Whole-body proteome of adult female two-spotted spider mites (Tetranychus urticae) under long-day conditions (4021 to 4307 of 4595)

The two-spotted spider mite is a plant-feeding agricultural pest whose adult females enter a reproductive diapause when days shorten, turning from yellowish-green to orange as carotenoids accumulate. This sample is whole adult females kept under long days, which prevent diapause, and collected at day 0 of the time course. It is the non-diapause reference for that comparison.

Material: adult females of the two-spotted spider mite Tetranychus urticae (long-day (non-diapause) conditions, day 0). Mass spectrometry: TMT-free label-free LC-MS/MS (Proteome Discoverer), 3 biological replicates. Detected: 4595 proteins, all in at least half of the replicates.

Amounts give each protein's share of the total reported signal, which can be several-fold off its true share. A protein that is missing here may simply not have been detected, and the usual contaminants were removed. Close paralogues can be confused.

rank	id	name	amount (ppm)	detected in
4021	tetur24g00070	length:102 (n/a) (protein phosphatase 1 regulatory subunit 11)	3.2	3/3
4022	tetur02g11700	length:739 (n/a) (unnamed protein product)	3.2	3/3
4023	tetur25g02079	length:217 (n/a) (n/a)	3.2	3/3
4024	tetur07g06030	length:501 (n/a) (inositol phosphosphingolipids phospholipase C)	3.2	3/3
4025	tetur13g01400	length:548 (n/a) (conserved hypothetical protein)	3.1	3/3
4026	tetur97g00060	length:116 (n/a) (DnaJ)	3.1	3/3
4027	tetur32g02120	length:897 (n/a) (vacuolar protein sorting 41)	3.1	3/3
4028	tetur04g03520	length:105 (n/a) (hypothetical protein LOC100158316)	3.1	3/3
4029	tetur24g01050	length:420 (SMG7) (Smg-7 homolog, nonsense mediated mRNA decay factor) (n/a) (Smg-7 homolog, nonsense mediated mRNA decay factor)	3.1	3/3
4030	tetur02g12330	length:536 (n/a) (hormone-sensitive lipase)	3.1	3/3
4031	tetur32g00440	length:453 (n/a) (unnamed protein product)	3.1	3/3
4032	tetur22g00380	length:184 (n/a) (macrolide glycosyltransferase)	3.1	3/3
4033	tetur16g02100	length:599 (n/a) (solute carrier family 11)	3.1	3/3
4034	tetur03g03460	length:112 (n/a) (pathogenesis-related protein 1)	3.1	3/3
4035	tetur31g01830	length:89 (n/a) (Hypothetical protein)	3.1	3/3
4036	tetur11g01380	length:721 (n/a) (polypeptide N-acetylgalactosaminyltransferase 1)	3.1	3/3
4037	tetur37g00190	length:215 (n/a) (conserved hypothetical protein)	3	3/3
4038	tetur06g01510	length:187 (GEMI8) (Gemin-8 orthologue) (n/a) (Hypothetical protein)	3	3/3
4039	tetur02g05710	length:325 (n/a) (GI21111)	3	3/3
4040	tetur02g04240	length:187 (n/a) (Hypothetical protein)	3	3/3
4041	tetur20g03422	length:152 (TeturLY6_UPAR22) (LY6_UPAR protein) (n/a) (n/a)	3	2/3
4042	tetur11g04750	length:256 (n/a) (Nuclear nucleic acid-binding protein C1D)	3	3/3
4043	tetur02g01250	length:249 (n/a) (SNF8, ESCRT-II complex subunit, homolog)	3	3/3
4044	tetur16g03310	length:451 (n/a) (Hypothetical protein)	3	3/3
4045	tetur20g00620	length:479 (n/a) (1-acylglycerol-3-phosphate O-acyltransferase 6)	3	3/3
4046	tetur17g01350	length:228 (n/a) (Hypothetical protein)	3	3/3
4047	tetur32g00880	length:574 (n/a) (DnaJ)	3	3/3
4048	tetur04g04180	length:451 (n/a) (tubulin folding cofactor E)	3	3/3
4049	tetur14g00260	length:299 (n/a) (Hypothetical protein)	3	2/3
4050	tetur14g01530	length:737 (n/a) (PREDICTED: similar to limkain b1)	3	3/3
4051	tetur26g00490	length:206 (n/a) (hypothetical protein TcasGA2_TC007146)	3	3/3
4052	tetur19g00450	length:585 (n/a) (Hypothetical protein)	3	3/3
4053	tetur22g01240	length:1185 (n/a) (unnamed protein product)	3	3/3
4054	tetur03g06570	length:296 (n/a) (Hypothetical protein)	2.9	3/3
4055	tetur31g01950	length:289 (n/a) (mismatch repair protein pms1 homologue, putative)	2.9	3/3
4056	tetur24g00520	length:435 (n/a) (unnamed protein product)	2.9	3/3
4057	tetur09g05060	length:685 (n/a) (integrator complex subunit 10)	2.9	3/3
4058	tetur09g00400	length:236 (n/a) (cysteine dioxygenase)	2.9	3/3
4059	tetur03g03700	length:325 (n/a) (RE19971p)	2.9	3/3
4060	tetur03g01710	length:152 (n/a) (unnamed protein product)	2.9	3/3
4061	tetur19g01220	length:925 (n/a) (unnamed protein product)	2.9	3/3
4062	tetur08g00980	length:1054 (n/a) (unnamed protein product)	2.9	3/3
4063	tetur13g04240	length:647 (n/a) (protein spinster homolog 1)	2.9	3/3
4064	tetur05g06300	length:488 (n/a) (Hypothetical protein)	2.9	2/3
4065	tetur01g11150	length:460 (n/a) (PREDICTED: similar to 65 kDa Yes-associated protein)	2.9	3/3
4066	tetur03g07450	length:996 (n/a) (Hypothetical protein)	2.9	3/3
4067	tetur89g00030	length:500 (n/a) (Hypothetical protein)	2.9	3/3
4068	tetur03g01580	length:400 (n/a) (Hypothetical protein)	2.9	3/3
4069	tetur10g05210	length:318 (n/a) (tetratricopeptide repeat protein 4)	2.9	3/3
4070	tetur32g01360	length:140 (n/a) (oxysterol-binding protein-related protein 9)	2.9	3/3
4071	tetur39g00520	length:539 (n/a) (Hypothetical protein)	2.9	3/3
4072	tetur10g02030	length:3370 (n/a) (laminin A)	2.9	3/3
4073	tetur28g02370	length:300 (n/a) (conserved hypothetical protein)	2.9	3/3
4074	tetur31g00560	length:517 (n/a) (unnamed protein product)	2.8	3/3
4075	tetur01g14380	length:508 (n/a) (PREDICTED: similar to shc transforming protein)	2.8	3/3
4076	tetur19g00040	length:232 (n/a) (unnamed protein product)	2.8	3/3
4077	tetur02g11550	length:354 (Bx42) (Bx42) (n/a) (unnamed protein product)	2.8	3/3
4078	tetur16g01610	length:137 (n/a) (plectin isoform 1e)	2.8	3/3
4079	tetur15g01540	length:613 (n/a) (conserved hypothetical protein)	2.8	3/3
4080	tetur21g00310	length:344 (n/a) (cell division protein kinase 7)	2.8	3/3
4081	tetur07g01410	length:195 (n/a) (cappuccino homolog)	2.8	3/3
4082	tetur26g00570	length:461 (n/a) (PREDICTED: si:dkey-88l16.3)	2.8	3/3
4083	tetur95g00090	length:248 (n/a) (PREDICTED: similar to ECM 18)	2.8	2/3
4084	tetur18g01630	length:366 (n/a) (integrator complex subunit 7)	2.8	3/3
4085	tetur04g08880	length:91 (n/a) (Hypothetical protein)	2.8	3/3
4086	tetur31g01000	length:173 (n/a) (methyl-CpG-binding domain protein 3)	2.8	3/3
4087	tetur06g05750	length:608 (n/a) (unnamed protein product)	2.8	2/3
4088	tetur16g02740	length:385 (n/a) (unnamed protein product)	2.8	3/3
4089	tetur14g01950	length:213 (n/a) (ras-related protein Rab-2A)	2.8	3/3
4090	tetur05g01600	length:509 (n/a) (unnamed protein product)	2.7	3/3
4091	tetur11g04840	length:607 (n/a) (PREDICTED: similar to lycopene cyclase / phytoene synthase)	2.7	3/3
4092	tetur01g15240	length:1533 (n/a) (DEP domain-containing protein 5)	2.7	3/3
4093	tetur17g03560	length:84 (n/a) (Hypothetical protein)	2.7	3/3
4094	tetur02g14440	length:351 (n/a) (Hypothetical protein)	2.7	3/3
4095	tetur20g00420	length:253 (n/a) (unnamed protein product)	2.7	3/3
4096	tetur30g02050	length:129 (n/a) (RecName: Full)	2.7	3/3
4097	tetur23g01730	length:195 (n/a) (Transmembrane protein 147)	2.7	3/3
4098	tetur31g00350	length:178 (n/a) (unnamed protein product)	2.7	3/3
4099	tetur20g00790	length:167 (n/a) (succinate dehydrogenase)	2.7	3/3
4100	tetur24g01590	length:497 (n/a) (unnamed protein product)	2.7	3/3
4101	tetur20g01160	length:282 (n/a) (intradiol ring-cleavage dioxygenase)	2.7	3/3
4102	tetur41g00190	length:254 (n/a) (unnamed protein product)	2.7	3/3
4103	tetur05g07830	length:325 (n/a) (PREDICTED: similar to chromosome 6 open reading frame 106)	2.7	3/3
4104	tetur15g01960	length:474 (n/a) (unnamed protein product)	2.7	3/3
4105	tetur02g11720	length:219 (n/a) (solute carrier family 25 member 42)	2.7	2/3
4106	tetur36g00920	length:558 (CYP391A1) (Cytochrome P450 - CYP391A1)	2.7	3/3
4107	tetur04g03060	length:539 (n/a) (suppression of tumorigenicity 7, isoform a)	2.6	3/3
4108	tetur02g04690	length:182 (n/a) (Hypothetical protein)	2.6	3/3
4109	tetur10g04620	length:258 (JHBP1) (Juvenile Hormone Binding Protein, putative) (n/a) (Hypothetical protein)	2.6	3/3
4110	tetur21g00650	length:1258 (n/a) (GH15499)	2.6	3/3
4111	tetur29g00920	length:543 (n/a) (MFS transporter protein) (n/a) (MFS transporter protein)	2.6	3/3
4112	tetur09g05660	length:752 (n/a) (protein-glutamine gamma-glutamyltransferase K)	2.6	3/3
4113	tetur21g01890	length:106 (n/a) (Hypothetical protein)	2.6	3/3
4114	tetur04g09070	length:496 (n/a) (pyridine nucleotide-disulfide oxidoreductase domain-containing protein 1)	2.6	3/3
4115	tetur14g01570	length:450 (n/a) (PREDICTED: similar to OMA1 homolog, zinc metallopeptidase)	2.6	2/3
4116	tetur02g04870	length:514 (n/a) (pre-mRNA-splicing factor CWC22 homolog)	2.6	3/3
4117	tetur04g02920	length:467 (n/a) (RIO kinase 2)	2.6	3/3
4118	tetur33g01340	length:59 (n/a) (GG18546)	2.6	3/3
4119	tetur11g00990	length:809 (n/a) (Hypothetical protein)	2.6	3/3
4120	tetur01g16070	length:632 (n/a) (hormone-sensitive lipase)	2.6	3/3
4121	tetur10g03170	length:508 (n/a) (Hypothetical protein)	2.6	3/3
4122	tetur02g12340	length:506 (n/a) (Hypothetical protein)	2.6	3/3
4123	tetur09g01070	length:459 (n/a) (phosphatidylinositol 3-kinase regulatory subunit gamma)	2.5	3/3
4124	tetur18g01000	length:1841 (n/a) (cadherin-repeats domain-containing protein)	2.5	3/3
4125	tetur01g00960	length:111 (n/a) (unnamed protein product)	2.5	3/3
4126	tetur04g06820	length:1174 (n/a) (unnamed protein product)	2.5	3/3
4127	tetur07g06640	length:896 (n/a) (PREDICTED: similar to Serine/threonine-protein kinase DCAMKL1)	2.5	3/3
4128	tetur34g00890	length:780 (n/a) (TFIIH basal transcription factor complex helicase XPB subunit)	2.5	3/3
4129	tetur01g00030	length:1046 (n/a) (unnamed protein product)	2.5	3/3
4130	tetur18g00900	length:201 (n/a) (Hypothetical protein)	2.5	3/3
4131	tetur29g01500	length:1776 (CUT) (Homeobox protein cut) (n/a) (PREDICTED: cut-like homeobox 1)	2.5	2/3
4132	tetur08g06670	length:332 (n/a) (unnamed protein product)	2.5	3/3
4133	tetur37g00620	length:224 (n/a) (pre-mRNA-splicing factor cwc15)	2.5	3/3
4134	tetur02g02340	length:312 (n/a) (xylose reductase)	2.5	3/3
4135	tetur24g00740	length:557 (n/a) (unnamed protein product)	2.5	3/3
4136	tetur11g03710	length:417 (n/a) (Hypothetical protein)	2.5	3/3
4137	tetur02g11620	length:648 (n/a) (long-chain fatty acid transport protein 1)	2.5	3/3
4138	tetur19g02300	length:298 (n/a) (intradiol ring-cleavage dioxygenase)	2.5	3/3
4139	tetur06g06190	length:847 (n/a) (PREDICTED: protein kinase D1-like)	2.5	3/3
4140	tetur03g07840	length:1458 (TuABCC-09) (ABC-transporter, class C)	2.5	3/3
4141	tetur05g00940	length:855 (n/a) (V-type proton ATPase 116 kDa subunit a isoform 1)	2.5	2/3
4142	tetur05g03210	length:211 (n/a) (mitochondrial ribosomal protein L48)	2.5	3/3
4143	tetur02g03060	length:962 (n/a) (Hypothetical protein)	2.5	2/3
4144	tetur27g00730	length:1891 (n/a) (PREDICTED: hypothetical protein)	2.5	3/3
4145	tetur04g01910	length:751 (n/a) (H)	2.5	3/3
4146	tetur53g00100	length:1089 (n/a) (Niemann-Pick C1 protein)	2.5	3/3
4147	tetur06g03560	length:1352 (TuABCC-20) (ABC-transporter, class C) (TuABCC-20) (ABC-transporter, class C)	2.4	3/3
4148	tetur09g05940	length:1025 (n/a) (PREDICTED: R3H domain)	2.4	3/3
4149	tetur01g00490	length:255 (n/a) (intradiol ring-cleavage dioxygenase)	2.4	3/3
4150	tetur89g00020	length:447 (n/a) (Hypothetical protein)	2.4	3/3
4151	tetur32g02030	length:886 (n/a) (DNA mismatch repair protein msh-2)	2.4	3/3
4152	tetur12g00620	length:242 (n/a) (C-factor)	2.4	3/3
4153	tetur04g08330	length:437 (nk2.2) (homeobox protein NK-2)	2.4	3/3
4154	tetur09g01500	length:777 (n/a) (PREDICTED: similar to KIAA0966 protein)	2.4	3/3
4155	tetur18g01310	length:225 (n/a) (Hypothetical protein)	2.4	3/3
4156	tetur24g02220	length:266 (n/a) (PREDICTED: SAP30-like)	2.4	3/3
4157	tetur16g03340	length:570 (n/a) (Hypothetical protein)	2.4	3/3
4158	tetur05g06360	length:484 (n/a) (hypothetical protein TTHERM_01476540)	2.4	2/3
4159	tetur02g00930	length:139 (n/a) (Hypothetical protein)	2.4	3/3
4160	tetur04g05390	length:1843 (n/a) (PREDICTED: chromodomain helicase DNA binding protein 5)	2.4	3/3
4161	tetur55g00160	length:80 (n/a) (potential DNA-binding protein C17orf49)	2.4	3/3
4162	tetur19g01020	length:334 (n/a) (sphingolipid delta)	2.4	3/3
4163	tetur09g00510	length:228 (DDM9-5) (Conserved Protein of Unknown Function with 2 DM9 repeats) (n/a) (farnesoic acid O-methyltransferase-like protein)	2.4	3/3
4164	tetur10g04410	length:696 (n/a) (unnamed protein product)	2.4	3/3
4165	tetur39g00570	length:326 (CCEinc-25) (Carboxyl/cholinesterase, incomplete)	2.4	3/3
4166	tetur02g03620	length:472 (n/a) (unnamed protein product)	2.3	3/3
4167	tetur19g03140	length:516 (n/a) (WD repeat, SAM and U-box domain-containing protein 1)	2.3	3/3
4168	tetur38g00650	length:498 (CYP384A1) (Cytochrome P450 - CYP384A1)	2.3	3/3
4169	tetur09g03650	length:128 (TuCPI-5) (Cystatin)	2.3	3/3
4170	tetur02g06370	length:258 (n/a) (fatty acid synthase)	2.3	3/3
4171	tetur11g02210	length:542 (n/a) (unnamed protein product)	2.3	3/3
4172	tetur20g01020	length:2493 (n/a) (PREDICTED: similar to PI-3-kinase-related kinase SMG-1)	2.3	3/3
4173	tetur08g04840	length:216 (n/a) (PREDICTED: similar to RAB4A, member RAS oncogene family)	2.3	3/3
4174	tetur11g03270	length:219 (n/a) (TP53-regulating kinase)	2.3	3/3
4175	tetur03g09490	length:215 (n/a) (Hypothetical protein)	2.3	3/3
4176	tetur05g02580	length:342 (n/a) (cysteine and histidine-rich domain-containing protein 1)	2.3	3/3
4177	tetur05g07920	length:176 (n/a) (cullin-5)	2.3	3/3
4178	tetur37g00600	length:909 (n/a) (SCY1-like 2)	2.3	3/3
4179	tetur18g03687	length:524 (OCT2) (organic cation/sugar transporter, putative) (n/a) (n/a)	2.3	2/3
4180	tetur05g03930	length:1122 (n/a) (KIAA0528 protein)	2.3	3/3
4181	tetur27g02340	length:400 (n/a) (papillary renal cell carcinoma)	2.2	2/3
4182	tetur17g02140	length:478 (n/a) (platelet-activating factor acetylhydrolase)	2.2	3/3
4183	tetur06g04710	length:298 (n/a) (PREDICTED: similar to ubiquitin specific peptidase 9)	2.2	3/3
4184	tetur23g00340	length:164 (n/a) (unnamed protein product)	2.2	3/3
4185	tetur06g03950	length:508 (n/a) (probable E3 ubiquitin-protein ligase makorin-2)	2.2	2/3
4186	tetur01g14310	length:488 (n/a) (PREDICTED: similar to Caf1-180 CG12109-PB)	2.2	3/3
4187	tetur16g00550	length:886 (SG) (Sarcoglycan)	2.2	3/3
4188	tetur08g08251	length:222 (n/a) (n/a)	2.2	3/3
4189	tetur08g01730	length:989 (n/a) (similar to Deep orange, Vps18 homologue) (n/a) (unnamed protein product)	2.2	3/3
4190	tetur07g01370	length:575 (n/a) (similar to tyrosine-protein kinase src oncogene)	2.2	3/3
4191	tetur28g01130	length:176 (n/a) (short chain dehydrogenase)	2.2	3/3
4192	tetur05g08420	length:1198 (n/a) (Hypothetical protein)	2.2	3/3
4193	tetur05g04630	length:821 (n/a) (fatty acid synthase)	2.2	3/3
4194	tetur21g01000	length:369 (n/a) (PREDICTED: golgin 97 isoform 2)	2.2	3/3
4195	tetur02g12150	length:458 (n/a) (protein lunapark)	2.2	3/3
4196	tetur12g03900	length:245 (TuGSTo02) (Glutathione S-transferase, class omega) (TuGSTo02) (Glutathione S-transferase, class omega)	2.1	3/3
4197	tetur24g01030	length:227 (ApoD99) (apolipoprotein D) (n/a) (apolipoprotein D)	2.1	3/3
4198	tetur28g01450	length:1312 (n/a) (spatacsin)	2.1	3/3
4199	tetur24g01200	length:295 (n/a) (Hypothetical protein)	2.1	2/3
4200	tetur28g02250	length:144 (n/a) (Hypothetical protein)	2.1	3/3
4201	tetur07g02730	length:225 (n/a) (Hypothetical protein)	2.1	3/3
4202	tetur27g00770	length:1606 (n/a) (protein tyrosine phosphatase, receptor type, D)	2.1	3/3
4203	tetur09g01960	length:702 (TuABCG-10) (ABC-transporter, class G)	2.1	3/3
4204	tetur06g03800	length:344 (n/a) (BAG family molecular chaperone regulator 4)	2.1	3/3
4205	tetur18g00730	length:162 (n/a) (nucleolar protein 12)	2.1	2/3
4206	tetur18g03440	length:329 (n/a) (Hypothetical protein)	2.1	3/3
4207	tetur03g04410	length:575 (n/a) (adenylate cyclase)	2.1	3/3
4208	tetur28g00040	length:915 (n/a) (N-alpha-acetyltransferase 15, NatA auxiliary subunit)	2.1	2/3
4209	tetur03g03080	length:768 (pABC-06) (ABC-transporter, putative)	2.1	3/3
4210	tetur03g03680	length:325 (n/a) (RE19971p)	2.1	2/3
4211	tetur30g01470	length:496 (n/a) (actin nucleation promoting factor)	2.1	3/3
4212	tetur11g05090	length:490 (n/a) (protein LTV1 homolog)	2.1	2/3
4213	tetur20g01750	length:459 (n/a) (CDP-diacylglycerol synthase)	2.1	3/3
4214	tetur29g00980	length:894 (n/a) (arf6 guanine nucleotide exchange factor) (n/a) (RecName: Full)	2.1	3/3
4215	tetur01g01320	length:1146 (n/a) (PREDICTED: TBC1)	2.1	3/3
4216	tetur02g07440	length:304 (n/a) (IST1 homolog)	2.1	3/3
4217	tetur02g11100	length:502 (n/a) (Hypothetical protein)	2.1	3/3
4218	tetur12g01160	length:280 (n/a) (transcription initiation factor TFIID subunit 8)	2.1	2/3
4219	tetur19g02810	length:177 (n/a) (PREDICTED: hypothetical protein)	2.1	2/3
4220	tetur28g00340	length:804 (NRT4) (RNA binding)	2.1	3/3
4221	tetur36g00900	length:109 (n/a) (conserved hypothetical protein)	2.1	3/3
4222	tetur21g02980	length:349 (n/a) (Hypothetical protein)	2	2/3
4223	tetur03g00070	length:134 (n/a) (deoxyribose-phosphate aldolase)	2	2/3
4224	tetur07g00680	length:304 (n/a) (Hypothetical protein)	2	3/3
4225	tetur07g02970	length:698 (n/a) (prestin)	2	3/3
4226	tetur501g00010	length:302 (n/a) (Hypothetical protein)	2	3/3
4227	tetur27g00970	length:813 (n/a) (oxidase/peroxidase)	2	2/3
4228	tetur02g15171	length:252 (n/a) (n/a) (n/a) (n/a)	2	3/3
4229	tetur13g03580	length:777 (n/a) (leucine-rich repeat-containing protein 68)	2	3/3
4230	tetur15g02820	length:199 (n/a) (PC10110c)	2	3/3
4231	tetur28g01320	length:349 (n/a) (Hypothetical protein)	2	3/3
4232	tetur04g06110	length:133 (POMP) (Proteasome maturation protein)	2	3/3
4233	tetur08g01360	length:1073 (n/a) (unnamed protein product)	2	3/3
4234	tetur15g03420	length:601 (n/a) (conserved hypothetical protein)	2	3/3
4235	tetur30g00930	length:1413 (n/a) (PREDICTED: similar to conserved hypothetical protein)	2	3/3
4236	tetur10g03940	length:258 (n/a) (Hypothetical protein)	2	3/3
4237	tetur02g03280	length:618 (n/a) (PRODH protein)	2	3/3
4238	tetur30g01170	length:1205 (n/a) (GH24597)	2	3/3
4239	tetur37g00460	length:1620 (n/a) (DNA topoisomerase 2-alpha)	2	3/3
4240	tetur14g00280	length:278 (n/a) (methyltransferase WBSCR22)	2	2/3
4241	tetur02g08460	length:94 (n/a) (unnamed protein product)	1.9	3/3
4242	tetur03g00970	length:508 (CYP392A11) (Cytochrome P450 - CYP392A11) (CYP392A11v2) (Cytochrome P450 - CYP392A11v2)	1.9	3/3
4243	tetur08g07510	length:488 (n/a) (innexin, putative)	1.9	2/3
4244	tetur09g05720	length:588 (n/a) (conserved hypothetical protein)	1.9	3/3
4245	tetur04g00740	length:477 (n/a) (conserved hypothetical protein)	1.9	3/3
4246	tetur26g00510	length:471 (n/a) (unnamed protein product)	1.9	2/3
4247	tetur14g02700	length:323 (n/a) (trimeric intracellular cation channel type B)	1.9	3/3
4248	tetur31g01230	length:296 (n/a) (CG13690)	1.9	3/3
4249	tetur22g02310	length:478 (n/a) (Hypothetical protein)	1.9	3/3
4250	tetur05g08880	length:397 (n/a) (Hypothetical protein)	1.9	3/3
4251	tetur19g01010	length:333 (n/a) (MOSC domain-containing protein 1, mitochondrial precursor)	1.9	2/3
4252	tetur11g05970	length:657 (n/a) (unnamed protein product)	1.9	2/3
4253	tetur20g01420	length:186 (n/a) (Hypothetical protein)	1.9	3/3
4254	tetur05g00350	length:182 (n/a) (Dynactin subunit 6)	1.9	3/3
4255	tetur13g03280	length:898 (n/a) (phosphatidylinositol 3-kinase catalytic subunit type 3)	1.9	3/3
4256	tetur01g01470	length:660 (n/a) (unnamed protein product)	1.9	3/3
4257	tetur17g00740	length:216 (n/a) (Hypothetical protein)	1.9	3/3
4258	tetur02g10560	length:970 (AGO-1G) (ortholog of Argonaute-1 (Drosophila melanogaster))	1.9	3/3
4259	tetur09g02140	length:422 (n/a) (mannosyltransferase)	1.9	2/3
4260	tetur27g01410	length:491 (n/a) (transmembrane protein 184B)	1.8	3/3
4261	tetur05g05340	length:311 (n/a) (NADH dehydrogenase)	1.8	3/3
4262	tetur05g08670	length:249 (n/a) (Hypothetical protein)	1.8	3/3
4263	tetur09g05470	length:65 (n/a) (musashi homolog 2)	1.8	3/3
4264	tetur06g01850	length:285 (n/a) (gamma-glutamyl hydrolase)	1.8	3/3
4265	tetur39g00580	length:236 (n/a) (unnamed protein product)	1.8	3/3
4266	tetur27g00790	length:219 (n/a) (Pry3p)	1.8	2/3
4267	tetur09g04040	length:203 (LYSC1) (C-type Lysozyme precursor) (LYSC1) (C-type Lysozyme precursor) (LYSC) (c-type lysozyme)	1.8	3/3
4268	tetur08g05710	length:699 (n/a) (unnamed protein product)	1.8	3/3
4269	tetur01g10950	length:673 (TMCO7) (Conserved Armadillo-fold / Two_Heat domain protein) (n/a) (PREDICTED: transmembrane and coiled-coil domains 7)	1.8	3/3
4270	tetur01g00300	length:370 (n/a) (molybdopterin cofactor biosynthetic protein)	1.8	3/3
4271	tetur38g00110	length:228 (n/a) (protein BTG3)	1.8	3/3
4272	tetur01g13590	length:719 (n/a) (PREDICTED: similar to Splicing factor 3B subunit 2)	1.8	3/3
4273	tetur01g04050	length:388 (n/a) (PREDICTED: similar to RNA)	1.8	2/3
4274	tetur06g06150	length:351 (n/a) (unnamed protein product)	1.8	3/3
4275	tetur04g02640	length:330 (n/a) (PREDICTED: hypothetical protein)	1.8	3/3
4276	tetur32g01940	length:410 (n/a) (unnamed protein product)	1.8	2/3
4277	tetur04g05020	length:1120 (n/a) (RecName: Full)	1.8	3/3
4278	tetur03g04510	length:322 (n/a) (unnamed protein product)	1.7	3/3
4279	tetur30g01790	length:58 (n/a) (hypothetical protein)	1.7	3/3
4280	tetur01g07050	length:464 (n/a) (RecName: Full)	1.7	2/3
4281	tetur21g01570	length:168 (n/a) (Hypothetical protein)	1.7	3/3
4282	tetur01g10580	length:560 (n/a) (unnamed protein product)	1.7	3/3
4283	tetur11g02400	length:451 (n/a) (beclin 1)	1.7	3/3
4284	tetur01g13770	length:353 (n/a) (solute carrier family 25 member 40)	1.7	3/3
4285	tetur07g06800	length:1224 (n/a) (PREDICTED: dynamin binding protein)	1.7	3/3
4286	tetur02g10870	length:959 (n/a) (Deoxyribonuclease II family protein)	1.7	3/3
4287	tetur05g03700	length:304 (n/a) (myeloid leukemia factor 2)	1.7	3/3
4288	tetur03g08810	length:157 (SSPB1) (Small Secreted Protein, Family B) (n/a) (Hypothetical protein)	1.7	3/3
4289	tetur18g00420	length:362 (n/a) (Hlcs protein)	1.7	3/3
4290	tetur12g03870	length:623 (n/a) (CDC14 cell division cycle 14 homolog B)	1.7	3/3
4291	tetur30g02130	length:301 (n/a) (carboxypeptidase D)	1.7	3/3
4292	tetur33g01610	length:1986 (n/a) (PREDICTED: dedicator of cytokinesis 2)	1.7	3/3
4293	tetur10g03490	length:405 (n/a) (PCI domain-containing protein 2)	1.7	3/3
4294	tetur08g00450	length:250 (n/a) (methyltransferase-like protein 11A)	1.7	3/3
4295	tetur26g00810	length:377 (n/a) (queuine tRNA-ribosyltransferase)	1.7	3/3
4296	tetur04g03840	length:523 (n/a) (WD repeat-containing protein 70)	1.7	3/3
4297	tetur04g06910	length:1473 (n/a) (conserved hypothetical protein)	1.7	2/3
4298	tetur09g02370	length:978 (n/a) (DNA-binding protein SMUBP-2)	1.6	3/3
4299	tetur17g00750	length:524 (TuCCE-62) (Carboxyl/cholinesterase) (CCEinc-16) (Carboxyl/cholinesterase, incomplete) (n/a) (putative esterase)	1.6	3/3
4300	tetur02g05790	length:1065 (hopscotch (hop)) (hopscotch homolog	1.6	3/3
4301	tetur11g03770	length:630 (CERK1) (ceramide kinase) (CERK1) (ceramide kinase) (CERK1) (ceramide kinase) (n/a) (ceramide kinase) (n/a) (ceramide kinase)	1.6	3/3
4302	tetur32g01120	length:377 (n/a) (unnamed protein product)	1.6	2/3
4303	tetur05g07360	length:562 (n/a) (hypothetical protein)	1.6	3/3
4304	tetur01g13940	length:750 (n/a) (menin)	1.6	2/3
4305	tetur33g00790	length:107 (n/a) (Hypothetical protein)	1.6	3/3
4306	tetur01g03220	length:79 (SSPD) (Small Secreted Protein, Family D, hypothetical) (n/a) (Hypothetical protein)	1.6	3/3
4307	tetur10g01970	length:301 (n/a) (PREDICTED: similar to solute carrier family 25)	1.6	3/3